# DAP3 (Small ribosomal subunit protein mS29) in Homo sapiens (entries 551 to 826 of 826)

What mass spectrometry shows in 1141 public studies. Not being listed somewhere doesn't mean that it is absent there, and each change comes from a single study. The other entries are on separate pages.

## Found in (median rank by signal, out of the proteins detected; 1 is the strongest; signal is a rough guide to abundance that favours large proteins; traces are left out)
  synovial membrane: no. 2800 of 7000 (1 study)
  esophageal epithelium: no. 1700 of 2500 (1 study)
  BJ fibroblasts: no. 1700 of 2500 (1 study)
  medulloblastoma: no. 3000 of 7700 (2 studies, 2800 to 3200)
  tumor: no. 2700 of 6200 (1 study)
  2-cell embryo: no. 2700 of 6100 (1 study)
  peripheral blood AML blasts: no. 2600 of 5500 (1 study)
  skin: no. 2400 of 4700 (3 studies, 1800 to 2400)
  bronchial epithelial cells: no. 2300 of 4600 (2 studies, 2300 to 2400)
  NCI-H1650 cells: no. 2000 of 3300 (1 study)
  hepatocytes: no. 2400 of 4800 (4 studies, 2200 to 2700)
  NCI-H838 cells: no. 1900 of 3100 (1 study)
  WPMY-1 cells: no. 1900 of 3100 (1 study)
  SCC13 cells: no. 2300 of 4400 (1 study)
  BJ-5ta cells: no. 2800 of 6400 (1 study)
  SUIT-2 cells: no. 1700 of 2500 (1 study)
  HEL cells: no. 2600 of 5500 (1 study)
  colon: no. 2300 of 4400 (6 studies, 1700 to 2600)
  C-28/I2 cells: no. 2200 of 3800 (1 study)
  RMG-1 cells: no. 1800 of 2500 (1 study)
  SK-MEL-239 cells: no. 2400 of 4700 (1 study)
  medulloblastoma tumor: no. 3200 of 8300 (1 study)
  HFF-1 cells (Homo sapiens with Monkeypox virus): no. 2000 of 3000 (1 study)
  monocyte-derived macrophages: no. 2700 of 5700 (6 studies, 1700 to 3400)
  neuroepithelial stem cells: no. 2000 of 3200 (1 study)
  451Lu cells: no. 2200 of 4000 (1 study)
  primary hepatocytes: no. 2600 of 5400 (2 studies)
  hepatocyte spheroids: no. 2000 of 3100 (2 studies)
  urothelial cells (Homo sapiens with BK polyomavirus): no. 3100 of 7500 (1 study)
  Purkinje cells: no. 2100 of 3400 (1 study)
  SW48 cells: no. 2100 of 3400 (1 study)
  pancreatic stellate cells: no. 2300 of 4200 (1 study)
  low-density neutrophils: no. 2100 of 3200 (1 study)
  Caki-2 cells: no. 2100 of 3300 (1 study)
  MKL-1 cells (Homo sapiens with Merkel cell polyomavirus): no. 2300 of 3900 (1 study)
  AC16 cells (Homo sapiens with Severe acute respiratory syndrome coronavirus 2): no. 2400 of 4400 (1 study)
  midbrain organoids: no. 2900 of 6300 (1 study)
  iPSC-derived cortical neurons: no. 2700 of 5500 (2 studies)
  SW480 and SW620 cells: no. 2200 of 3700 (1 study)
  T cells: no. 2400 of 4400 (5 studies, 1800 to 2700)
  meibomian gland carcinoma cells: no. 2200 of 3800 (1 study)
  peripheral blood leukocytes: no. 2400 of 4100 (1 study)
  K029A cells: no. 3000 of 6600 (1 study)
  THP-1 cells (Homo sapiens with Mycobacterium marinum): no. 2000 of 3100 (1 study)
  hESC-derived organoids: no. 3100 of 7200 (1 study)
  mature monocyte-derived dendritic cells: no. 2300 of 3800 (1 study)
  skin fibroblasts: no. 2500 of 4400 (7 studies, 1900 to 4200)
  U1 cells (Homo sapiens with Human immunodeficiency virus 1): no. 3000 of 6400 (1 study)
  breast: no. 3000 of 6600 (2 studies, 2300 to 3800)
  bone marrow stromal stem cells: no. 2300 of 3700 (1 study)
  neuroblastoma cells: no. 2300 of 3800 (1 study)
  thoracic aorta: no. 3100 of 6800 (1 study)
  craniopharyngioma: no. 2300 of 3600 (1 study)
  intracellular in epithelial cells (Pseudomonas aeruginosa with Homo sapiens): no. 2500 of 4200 (1 study)
  urothelial cells: no. 3300 of 7500 (1 study)
  exocrine pancreas: no. 2900 of 5800 (2 studies, 2800 to 3000)
  skeletal muscle myotubes: no. 2200 of 3400 (2 studies)
  NCI-H929 cells: no. 3500 of 8500 (1 study)
  IMR-32 cells: no. 2200 of 3200 (1 study)
  kidney tubules: no. 2700 of 5000 (1 study)
  jejunal enteroids: no. 3200 of 6700 (1 study)
  anterior lens capsule: no. 2900 of 5500 (1 study)
  fibroblasts (Homo sapiens with Murine respirovirus): no. 3300 of 7300 (1 study)
  BT40 cells: no. 2600 of 4600 (1 study)
  coronary artery smooth muscle cells: no. 2300 of 3600 (2 studies, 2300 to 2400)
  liver spheroids: no. 3000 of 5900 (1 study)
  choroid plexus organoids: no. 3100 of 6300 (1 study)
  pancreatic tumor: no. 3600 of 8200 (2 studies, 2800 to 4400)
  pancreas: no. 3100 of 6200 (3 studies, 2400 to 3900)
  renal proximal tubular epithelial cells: no. 3500 of 7500 (1 study)
  EBC-1 cells: no. 3400 of 7100 (1 study)
  CHME3 cells: no. 2500 of 3800 (1 study)
  cerebral cortex: no. 3000 of 5600 (3 studies, 2900 to 3700)
  memory T cells: no. 3000 of 5500 (1 study)
  pelvis bone marrow: no. 3000 of 5500 (1 study)
  pleura: no. 3000 of 5500 (1 study)
  hippocampus: no. 2800 of 4800 (1 study)
  renal proximal tubular epithelial cells (Homo sapiens with BK polyomavirus): no. 3500 of 7500 (1 study)
  naive T cells: no. 3000 of 5400 (1 study)
  jejunal mucosa: no. 3300 of 6400 (1 study)
  nasal epithelium ALI culture (Homo sapiens with Severe acute respiratory syndrome coronavirus 2): no. 2700 of 4300 (1 study)
  iPSC-derived midbrain dopaminergic neurons: no. 3400 of 6800 (2 studies)
  ileum: no. 2500 of 3500 (1 study)
  high-grade glioma: no. 2800 of 4600 (1 study)
  LM2 cells: no. 3600 of 7400 (1 study)
  nasal epithelium ALI culture: no. 2800 of 4300 (1 study)
  HaCaT cells (Homo sapiens with Human alphaherpesvirus 1): no. 3200 of 5800 (1 study)
  stem cell-derived cardiomyocyte aggregates: no. 2700 of 4000 (1 study)
  urinary bladder: no. 2900 of 4600 (1 study)
  mature monocyte-derived dendritic cells (Homo sapiens with human herpesvirus 1): no. 2600 of 3800 (1 study)
  iPSC-derived retinal pigment epithelium: no. 3700 of 7600 (1 study)
  white matter: no. 3600 of 6900 (1 study)
  pelvis: no. 3200 of 5400 (1 study)
  nasal mucosa: no. 2800 of 4000 (1 study)
  skull: no. 3200 of 5100 (1 study)
  vertebra: no. 3400 of 5700 (1 study)
  peripheral blood mononuclear cells: no. 3600 of 6100 (4 studies, 1900 to 3800)
  VL-17A cells: no. 3600 of 6100 (1 study)
  exocrine pancreas parenchyma: no. 3500 of 5900 (1 study)
  substantia nigra: no. 3300 of 5200 (1 study)
  143B cells: no. 3100 of 4500 (1 study)
  H9 embryonic stem cells: no. 3100 of 4600 (1 study)
  vertebra bone marrow: no. 3500 of 5400 (1 study)
  dentate gyrus: no. 3400 of 4900 (1 study)
  melanoma: no. 4300 of 7400 (2 studies, 3600 to 5000)
  aortic smooth muscle cells: no. 3700 of 5300 (1 study)
  iPSC-derived midbrain progenitor cells: no. 4100 of 6700 (1 study)
  articular chondrocytes: no. 4400 of 7200 (1 study)
  metastatic pancreatic ductal adenocarcinoma tumor: no. 4600 of 7000 (1 study)

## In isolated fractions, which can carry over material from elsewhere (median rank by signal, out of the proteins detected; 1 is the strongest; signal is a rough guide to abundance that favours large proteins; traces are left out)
  HEK293T cells, mitoribosomes: no. 6 of 580 (1 study)
  SH-SY5Y cells, mitochondria: no. 80 of 3000 (1 study)
  U2OS cells, mitochondria: no. 130 of 2100 (1 study)
  K562 cells, mitochondria: no. 170 of 3100 (1 study)
  K562 cells, mitochondria soluble fraction: no. 160 of 2200 (1 study)
  HEK293T cells, mitochondria: no. 210 of 2800 (3 studies, 150 to 250)
  U2OS cells, mitochondrial membranes: no. 240 of 3600 (1 study)
  K562 cells, lysosomal insoluble fraction: no. 260 of 3600 (1 study)
  T47D cells, mitochondria: no. 220 of 2100 (1 study)
  HEK293 cells, polysome fractions 9-10: no. 280 of 2900 (1 study)
  HEK293 cells, mitochondria: no. 310 of 3100 (6 studies, 96 to 720)
  MCF-12F cells, mitochondria: no. 260 of 2100 (1 study)
  HEK293 cells, polysome fractions 11-20: no. 290 of 2300 (1 study)
  PC-3 cells, membranes: no. 410 of 4600 (1 study)
  MOLM-13 cells, mitochondria: no. 280 of 2100 (1 study)
  U2OS cells, mitochondria-enriched membranes: no. 400 of 3900 (1 study)
  MDA-MB-231 cells, mitochondria: no. 340 of 2100 (1 study)
  mammary epithelial cells, ribosomes: no. 230 of 880 (1 study)
  fibroblasts, mitochondria: no. 410 of 2300 (1 study)
  induced pluripotent stem cells, mitochondria-enriched membranes: no. 500 of 3300 (1 study)
  HAP1 cells, mitochondria: no. 460 of 2700 (1 study)
  RPE1 cells, chromatin: no. 620 of 4600 (1 study)
  Jurkat cells, nucleus: no. 420 of 1900 (1 study)
  HCT116 cells, mitochondria: no. 420 of 1900 (2 studies, 260 to 590)
  T128 cells, cell surface: no. 520 of 2800 (1 study)
  HCT116 cells, nucleus: no. 640 of 4100 (2 studies, 390 to 880)
  fibroblasts, organelles: no. 840 of 6700 (1 study)
  SK-N-AS cells, plasma membrane: no. 740 of 4400 (1 study)
  K562 cells, lysosomes: no. 690 of 3700 (1 study)
  HepG2 cells, mitochondria: no. 470 of 1700 (1 study)
  MIA PaCa-2 cells, membranes: no. 560 of 2300 (1 study)
  HEK293F cells, microsomes: no. 690 of 3500 (1 study)
  metastatic melanoma tissue, extracellular vesicles: no. 940 of 6000 (1 study)
  pancreatic cancer cell lines, nucleus: no. 660 of 2800 (1 study)
  NCCIT cells, membranes: no. 750 of 3400 (1 study)
  HEK293 cells, exported nanoparticle-condensate complexes: no. 650 of 2500 (1 study)
  fibroblasts, organelles (Homo sapiens with Murine respirovirus): no. 1100 of 6700 (1 study)
  fibroblasts, nucleus: no. 1200 of 6600 (1 study)
  K562 cells, mitochondria insoluble fraction: no. 740 of 2700 (1 study)
  umbilical vein endothelial cells, mitochondria: no. 780 of 2900 (1 study)
  IMR-90 cells, insoluble fraction: no. 1300 of 7300 (1 study)
  fibroblasts, nucleus (Homo sapiens with Murine respirovirus): no. 1200 of 6600 (1 study)
  glioblastoma cells, mitochondria-associated membranes: no. 1300 of 7500 (1 study)
  RS4;11 cells, cell surface: no. 780 of 2600 (1 study)
  HCT116 cells, cytoplasm: no. 860 of 3200 (1 study)
  fibroblasts, mitochondria-enriched membranes: no. 850 of 3100 (1 study)
  iPSC-derived cortical neurons, insoluble fraction: no. 960 of 3200 (1 study)
  HEK293 cells, nucleoplasm: no. 1100 of 4000 (1 study)
  HEK293 cells, soluble fraction: no. 1200 of 4300 (1 study)
  BEAS-2B cells, cytoplasm: no. 1100 of 3800 (1 study)
  HEK293T cells, microsomes: no. 1400 of 5600 (1 study)
  iPSC-derived cardiac fibroblast matrix, decellularized extracellular matrix: no. 1700 of 5700 (1 study)
  engineered vascular tissue, soluble extract: no. 2400 of 8100 (1 study)

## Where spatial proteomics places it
  mitochondrion: U2OS cells, Flp-In 293 cells, MRC-5 cells, fibroblasts, HFFF2 cells, liver, HEK293 cells, SGBS adipocytes, THP-1 cells, iPSC-CMs, CFBE41o- cells, A549 cells

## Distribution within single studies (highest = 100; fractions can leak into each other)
  biliary tract cancer cell lines 100, autonomic ganglia cancer cell lines 66, upper aerodigestive tract cancer cell lines 57, endometrium cancer cell lines 56, down to haematopoietic and lymphoid cancer cell lines 34
  HCC2157 cells 100, MDA-MB-453 cells 73, HCC1599 cells 63, MDA-MB-468 cells 61, down to BT-549 cells 56
  RS4;11 cells cell surface 100, EBV B lymphoblastoid cells cell surface 71, BEL-1 cells cell surface 60, SEM cells cell surface 44, down to SUP-B15 cells cell surface 18
  HL-60 cells 100, SIG-M5 cells 76, KG-1a cells 72, PLB-985 cells 66, down to U-937 cells 37
  SH-4 cells 100, SK-MEL-3 cells 79, G-361 cells 73, SK-MEL-1 cells 73, down to RPMI-7951 cells 49
  KYSE-270 cells 100, SU.86.86 cells 96, TT cells 59, COR-L24 cells 27
  embryonic stem cells 100, 2102Ep cells 84
  fractions of trophectoderm stem cells: nanovesicles 100, whole 46
  HepG2 cells 100, HuH-1 cells 78, HuH-6 cells 70, PLC/PRF/5 cells 59, down to SNU-387 cells 43
  K562 cells 100, BLM cells 91, NCI-H1975 cells 79, A431 cells 78, down to LPS141 cells 48
  HepG2 cells 100, HuH-1 cells 78, PH5CM-LTb1 cells 75, Huh-6 cells 70, down to SNU-387 cells 42
  fractions of HEK293T cells: whole 100, REEP5-positive ER membrane vesicles 86, microsomes 54
  fractions of MDA-MB-231 cells: motile vesicles 100, blebbisomes 62, large extracellular vesicles 13, small extracellular vesicles 1

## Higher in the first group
  primary B cells isolated from human peripheral blood and cultured | EBV infection (2 days) vs uninfected | 1.4-fold (n=3)
  primary B cells isolated from human peripheral blood and cultured | EBV infection (4 days) vs uninfected | 1.8-fold (n=3)
  primary B cells isolated from human peripheral blood and cultured | EBV infection (7 days) vs uninfected | 1.6-fold (n=3)
  primary B cells isolated from human peripheral blood and cultured | EBV infection (14 days) vs uninfected | 1.8-fold (n=3)
  primary B cells isolated from human peripheral blood and cultured | EBV infection (28 days) vs uninfected | 1.8-fold (n=3)
  human bone marrow-derived mesenchymal stromal cells expanded in culture | adipogenic differentiation (14 days) vs undifferentiated | 1.9-fold (n=5)
  surgically resected breast tissue from patients with triple-negative breast cancer | triple-negative breast tumor vs matched adjacent non-tumor tissue | 1.6-fold (n=9)
  primary chronic lymphocytic leukemia B cells from peripheral blood of patients, cultured ex vivo | 96 h after BCR stimulation vs before stimulation | 2.1-fold (n=6)
  human neocortex-derived neuroepithelial stem cell cultures | 60 days of differentiation vs undifferentiated stem cells | 1.7-fold (n=3)
  human neocortex-derived neuroepithelial stem cell cultures | 120 days of differentiation vs undifferentiated stem cells | 1.7-fold (n=2)
  adipocytes differentiated in culture from stromal vascular fraction cells of human subcutaneous adipose tissue | rosiglitazone vs solvent control | 2.3-fold (n=7)
  human HFF-1 foreskin fibroblasts | HCMV infection (48 h) vs mock, in ZAP knockout cells | 1.6-fold (n=4)
  human HFF-1 foreskin fibroblasts | HCMV infection (72 h) vs mock, in ZAP knockout cells | 1.6-fold (n=4)
  human iPSC-derived cardiomyocytes | day 60 vs day 5 of maturation, wild type | 2.1-fold (n=3)
  human iPSC-derived cardiomyocytes | day 60 vs day 5 of maturation, cTnC D65A mutant | 1.9-fold (n=3)
  human Ff-I01 iPSCs differentiated into hepatocyte-like cells in 2D culture | day 13 of differentiation vs day 0 iPSCs | 1.5-fold (n=3)
  human Ff-I01 iPSCs differentiated into hepatocyte-like cells in 2D culture | day 17 of differentiation vs day 0 iPSCs | 1.9-fold (n=2)
  liver tissue of hepatocellular carcinoma patients | hepatocellular carcinoma tumor vs matched adjacent non-tumor tissue | 1.7-fold (n=8)
  immune cell-depleted cell pellets (tumor, hepatocyte and stromal cells) from liver tissue of patients with hepatocellular carcinoma | hepatocellular carcinoma tumor vs adjacent non-tumorous liver | 2.5-fold (n=29)
  human LNCaP prostate cancer cells vs human RWPE-1 benign prostate epithelial cells | LNCaP prostate cancer cells vs benign RWPE-1 cells, both in MEM | 1.8-fold (n=3)
  human MDA-MB-231BR breast cancer cells | Plasmax vs DMEM culture medium | quantified only in Plasmax (n=3)
  human MM.1S multiple myeloma cells | E14 (1 µM, 18 h) vs DMSO | 1.5-fold (n=4)
  human PANC-1 pancreatic cancer cells | PRLX-93936 (500 nM, 10 h) vs DMSO | 1.6-fold (n=3)
  human induced pluripotent stem cell-derived retinal pigment epithelium monolayers | 48 h after enzymatic dissociation vs undissociated monolayer | 1.5-fold (n=3)
  vastus lateralis skeletal muscle of adult men | long-term endurance training vs untrained, in men | 1.3-fold (n=9)
  human U251 glioblastoma cells under continuous temozolomide treatment | temozolomide for 6 days vs untreated | 1.6-fold (n=5)

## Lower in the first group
  differentiated polarized monolayers of human ARPE-19 cells | LPS (24 h) vs untreated | 1.4-fold (n=3)
  human BT-549 breast cancer cells vs human MCF-10A breast epithelial cells | BT-549 triple-negative breast cancer cells vs non-tumorigenic MCF-10A cells | 2.7-fold (n=9)
  human BxPC-3 pancreatic ductal adenocarcinoma cells | RS-35d (20 µM, 24 h) vs DMSO vehicle | 2-fold (n=3)
  human Calu-3 cells | SARS-CoV-2 infection (24 h) vs mock | 1.4-fold (n=3)
  cultured human cancer cells | IMT1 (24 h) vs untreated | 2.2-fold (n=5)
  cultured human cancer cells | IMT1 (48 h) vs untreated | 2.9-fold (n=5)
  cultured human cancer cells | IMT1 (96 h) vs untreated | 3.8-fold (n=5)
  engineered cardiac microtissues from human embryonic stem cell-derived cardiomyocytes and fibroblasts | hESC-macrophage engraftment vs no macrophages, day 3 | 1.6-fold (n=7)
  human cerebral organoids derived from stem cells | day 25 vs day 0 of differentiation | 1.5-fold (n=4)
  human cerebral organoids derived from stem cells | day 43 vs day 0 of differentiation | 1.6-fold (n=4)
  human cerebral organoids derived from stem cells | day 70 vs day 0 of differentiation | 1.7-fold (n=4)
  human cerebral organoids derived from stem cells | day 120 vs day 0 of differentiation | 1.9-fold (n=4)
  detergent-insoluble fraction of dorsolateral prefrontal cortex from human post-mortem brain | Alzheimer's disease vs healthy control | 2-fold (n=12)
  human DU145 prostate cancer cells | GC7 vs untreated | 7.8-fold (n=3)
  embryoid bodies differentiated from human HS980 embryonic stem cells vs human HS980 embryonic stem cells | embryoid body differentiation vs undifferentiated stem cells | 1.3-fold (n=3)
  FACS-sorted erythroid cells from in vitro differentiation of human CD34+ hematopoietic stem and progenitor cells | polychromatophilic stage vs late basophilic stage | 1.5-fold (n=4)
  human HCT116 colon cancer cells | 40 µM berberine vs DMSO control | 2-fold (n=3, technical repeats)
  human HEK293 cells | MRPS27 knockout vs wild type | 1.8-fold (n=4)
  human HEK293 cells | MRPS31 knockout vs wild type | 2.7-fold (n=4)
  human HEK293 cells | MFN2 knockout vs wild type | 1.6-fold (n=5)
  human HEK293 cells | COX6B1 knockout vs wild type | 2.4-fold (n=3)
  human HEK293 cells | ATP5F1B knockout vs wild type | 2-fold (n=3)
  human HEK cells with inducible His-tagged SPG7 | doxycycline-induced SPG7 E409Q vs uninduced (DMSO) | 1.9-fold (n=5)
  human HEK293T cells | chronic heat stress 39 °C for 1 day vs 37 °C, Hsp90α knockout | 1.5-fold (n=3)
  human HEK293T cells | chronic heat stress 39 °C for 4 days vs 37 °C, Hsp90α knockout | 2-fold (n=3)
  human HEK293T cells | chronic heat stress 39 °C for 1 day vs 37 °C, Hsp90β knockout | 1.5-fold (n=3)
  human HEK293T cells | chronic heat stress 39 °C for 4 days vs 37 °C, Hsp90β knockout | 1.9-fold (n=3)
  human HEK293T cells | MLN4924 vs DMSO in complete medium | 1.6-fold (n=4)
  human HEK293T cells | MLN4924 vs DMSO in cysteine-free medium | 1.5-fold (n=4)
  immature hepatocytes (day 16 of differentiation) derived from human embryonic stem cells | HNF4A DNA-binding domain deletion vs wild type, at day 16 | 1.8-fold (n=4)
  human HT-1080 fibrosarcoma cells | elesclomol with CuCl2 vs vehicle (DMSO) | 1.4-fold (n=3)
  human HT-29 colorectal adenocarcinoma cells | 50 µM mitragynine (24 h) vs DMSO vehicle | 1.6-fold (n=5)
  human hTERT RPE-1 retinal pigment epithelial cells | ionizing radiation-induced senescence vs proliferating cells | 1.6-fold (n=4)
  human imBMEP-A immortalized bone marrow erythroid progenitor cells | day 7 vs day 0 of differentiation | 9.6-fold (n=8)
  proliferative early-passage human IMR90 lung fibroblasts | hydrogen peroxide (2 h, lysed 24 h later) vs untreated | 2.4-fold (n=3)
  H9 human embryonic stem cells differentiating into induced neurons by NGN2 induction | day 8 vs day 0 of neuronal differentiation | 1.3-fold (n=2)
  H9 human embryonic stem cells differentiating into induced neurons by NGN2 induction | day 12 vs day 0 of neuronal differentiation | 1.3-fold (n=2)
  human KOLF2.1J iPSCs differentiated into neurons in culture | day 28 of neuronal differentiation vs undifferentiated iPSCs | 1.5-fold (n=5)
  lysosomes isolated by Lyso-IP from human K562 CRISPRi cells (total lysosomal extract) | MYLIP knockdown vs non-targeting control | 1.3-fold (n=3)
  liver tissue from patients with hepatocellular carcinoma | hepatocellular carcinoma tumor vs adjacent non-tumor tissue | 2.6-fold (n=124)
  formalin-fixed paraffin-embedded liver tissue from patients with hepatocellular carcinoma | lymphocyte-rich hepatocellular carcinoma vs adjacent normal tissue | 3.4-fold (n=13)
  human LUHMES cells differentiated towards neurons in culture | day 15 of differentiation vs day 0, wild type | 1.9-fold (n=3)
  human MCF7 breast cancer cells | long-term estrogen-deprived (LTED) vs parental, both serum-starved and unstimulated | 1.6-fold (n=3)
  human MCF7 breast cancer cells | long-term estrogen-deprived (LTED) cells in their own estrogen-free medium vs parental cells in normal medium | 1.6-fold (n=3)
  human MDA-MB-231 triple-negative breast cancer cells | TR-57 (150 nM, 48 h) vs DMSO vehicle | 5-fold (n=11)
  human MDA-MB-231 breast cancer cells vs human MCF-10A breast epithelial cells | MDA-MB-231 triple-negative breast cancer cells vs non-tumorigenic MCF-10A cells | 3.2-fold (n=9)
  human MOLM-14 acute myeloid leukemia cells | 100 nM crenolanib vs DMSO control | 1.4-fold (n=3)
  human high-grade serous ovarian cancer cells | BCL2 inhibitor (72 h) vs DMSO | 2.1-fold (n=3)
  human PC3 cells | compound T (48 h) vs DMSO | 1.5-fold (n=3)
  primary human hepatocytes in culture | diclofenac (6 h) vs untreated | 1.5-fold (n=3)
  primary human hepatocytes in culture | interleukin-6 plus diclofenac vs interleukin-6 alone (6 h) | 1.5-fold (n=3)
  human ReNcell neural stem cells differentiated into neurons | day 3 vs day 0 of neuronal induction, 2D culture | 1.3-fold (n=2)
  human ReNcell neural stem cells differentiated into neurons | day 8 vs day 0 of neuronal induction, 2D culture | 1.6-fold (n=2)
  human ReNcell neural stem cells differentiated into neurons | day 18 vs day 0 of neuronal induction, 2D culture | 1.4-fold (n=2)
  human ReNcell neural stem cells differentiated into neurons | day 3 vs day 0 of neuronal induction, 3D culture | 1.3-fold (n=2); this study has 2 more such comparisons
  in vitro differentiated human SGBS adipocytes | 10 µM TBBPA vs DMSO (8 days) | 1.9-fold (n=4)
  human SKOV3-IP1 ovarian cancer cells | 500 nM decitabine vs untreated | 1.8-fold (n=3)
  human U1 promonocytic cells latently infected with HIV-1 | DON vs untreated | 1.4-fold (n=3)
  human U1 promonocytic cells latently infected with HIV-1 | DON plus prostratin vs untreated | 1.4-fold (n=3)
  tissue-engineered human veins | reconditioning with whole blood vs decellularized | 1.4-fold (n=15)

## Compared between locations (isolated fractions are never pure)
  Homo sapiens | embryonal carcinoma cells vs foreskin fibroblasts | quantified only in EC cells (n=3)
  Homo sapiens A549 cells | late vs early endosomes, infected without amphotericin B | 1.5-fold higher (n=3)
  Homo sapiens | cancer-associated fibroblasts vs cancer cell lines | 1.6-fold lower (n=3)
  Homo sapiens CD4+ T cells | membrane/organelle fraction vs cytosol, resting cells | 3.9-fold higher (n=3)
  Homo sapiens | cultured fibroblasts vs cultured keratinocytes | 3.1-fold lower (n=5)
  Homo sapiens | embryonic stem cells vs foreskin fibroblasts | quantified only in hESCs (n=3)
  Homo sapiens | fibroblasts vs iPSCs | 1.4-fold lower (n=3)
  Homo sapiens foreskin fibroblasts | nuclear vs cytoplasmic fraction, mock-infected | 2.7-fold lower (n=3)
  Homo sapiens | HCT116 vs HCT15 cells, both with BSA vehicle | 1.7-fold higher (n=6)
  human HEK293T cells expressing cleavable epitope-tagged REEP5 | microsomes vs cell lysate | 1.9-fold lower (n=3)
  Homo sapiens | HepG2 cells vs PH5CH hepatocytes | 1.8-fold higher (n=3)
  extracellular vesicles from human MDA-MB-231 breast cancer cells | MoVes vs small EVs | 93-fold higher (n=3)
  Homo sapiens | ductal organoids vs exocrine tissue | 4.4-fold higher (n=2)
  Homo sapiens | SCC-25 cells vs HSC-6 cells | 1.7-fold lower (n=3)